Caenorhabditis elegans eif-1.a, Eukaryotic translation initiation factor 4C

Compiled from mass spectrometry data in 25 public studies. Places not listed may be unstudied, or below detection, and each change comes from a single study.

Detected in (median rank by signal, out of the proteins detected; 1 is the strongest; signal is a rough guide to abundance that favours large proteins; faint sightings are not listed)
whole body; no. 660 of 5100 (4 studies, 520 to 1200)
embryo; no. 480 of 1900 (1 study)
whole animal; no. 820 of 5000 (3 studies, 610 to 860)
adult worm; no. 640 of 2100 (1 study)
whole organism; no. 910 of 3800 (7 studies, 300 to 1300)
whole worm; no. 620 of 1400 (1 study)
gonad; no. 830 of 2500 (1 study)
young adult; no. 1300 of 4900 (3 studies, 740 to 2000)
L4 larva; no. 890 of 1700 (1 study)
intestine; no. 1000 of 2100 (1 study)
larva; no. 1800 of 3300 (1 study)
dauer larva; no. 1800 of 3100 (1 study)

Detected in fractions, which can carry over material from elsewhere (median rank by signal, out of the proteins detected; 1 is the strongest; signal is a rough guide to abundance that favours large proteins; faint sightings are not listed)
whole-animal lysate, soluble fraction; no. 1000 of 4000 (1 study)

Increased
day 6 vs day 0, wild type [insoluble protein aggregates from Caenorhabditis elegans]: 2.7x (n=3)

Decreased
day 5 vs day 1 of adulthood, wild type [whole adult C. elegans worms]: 2.3x (n=4)
day 15 vs day 1 of adulthood, wild type [whole adult C. elegans worms]: 1.5x (n=4)
200 µg/mL silica nanoparticles vs water mock control [whole 4-day-old adult Caenorhabditis elegans EG1285 unc-47p::GFP GABAergic reporter worms]: 1.6x (n=6)

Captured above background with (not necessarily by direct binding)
mCherry::DRSH-1 pull-down vs wild-type control pull-down [anti-RFP pull-downs from gravid adult Caenorhabditis elegans]: 4x (n=4)
UV-crosslinked vs non-crosslinked oligo(dT) capture, wild type [oligo(dT) pull-downs from young adult wild-type Caenorhabditis elegans worms]: 7.5x (n=2)

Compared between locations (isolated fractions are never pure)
gonad vs intestine [Caenorhabditis elegans]: 2.5x higher (n=3)